Title: PPP1CA (Serine/threonine-protein phosphatase PP1-alpha catalytic subunit), Bos taurus

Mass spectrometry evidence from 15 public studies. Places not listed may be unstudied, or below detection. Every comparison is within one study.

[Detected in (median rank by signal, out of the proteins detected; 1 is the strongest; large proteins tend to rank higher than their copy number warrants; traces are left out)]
myoblasts	#290 of 4800 (1 study)
corpus luteum	#520 of 1700 (1 study)
milk somatic cells	#630 of 1500 (1 study)
blastocyst	#860 of 2300 (1 study)
kidney	#1300 of 5200 (1 study)
submandibular gland	#1200 of 3100 (1 study)
granulosa cells	#1400 of 4100 (1 study)
peripheral blood lymphocytes	#1100 of 1900 (1 study)
endometrial epithelial cells	#1100 of 1700 (1 study)
cumulus cells	#1300 of 2100 (1 study)
sperm	#1400 of 2500 (1 study)
anterior pituitary	#2500 of 3800 (1 study)
testis	#2800 of 4400 (1 study)

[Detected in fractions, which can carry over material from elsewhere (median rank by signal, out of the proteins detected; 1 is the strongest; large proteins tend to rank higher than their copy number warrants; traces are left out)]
uterine fluid, extracellular vesicles	#340 of 1200 (1 study)

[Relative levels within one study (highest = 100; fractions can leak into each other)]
endometrium decellularized extracellular matrix 100, oviduct decellularized extracellular matrix 64, ovarian medulla decellularized extracellular matrix 52, ovarian cortex decellularized extracellular matrix 49